# Arabidopsis thaliana At5g48370 – HotDog ACOT-type domain-containing protein [AT5G48370]

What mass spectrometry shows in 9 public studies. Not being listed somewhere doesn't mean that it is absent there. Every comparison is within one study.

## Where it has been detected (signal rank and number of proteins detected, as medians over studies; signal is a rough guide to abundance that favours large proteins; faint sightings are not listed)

- leaf	rank 2000 of 3700 (1 study)
- seedling	rank 3400 of 5700 (2 studies)
- root	rank 3900 of 7100 (2 studies, 3300 to 4500)
- seed	rank 4300 of 7800 (1 study)

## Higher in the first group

- 150 mM NaCl for 2 days vs untreated, in Col-0 [seedlings of Arabidopsis thaliana Col-0]: quantified only in Col-0 salt (n=3)
- snap33-1 mutant vs wild type [12-day-old Arabidopsis thaliana seedlings]: 2-fold (n=3)
- nitrogen starvation vs control with nitrogen, in atg7 knockout [Arabidopsis thaliana plants]: 4-fold (n=4)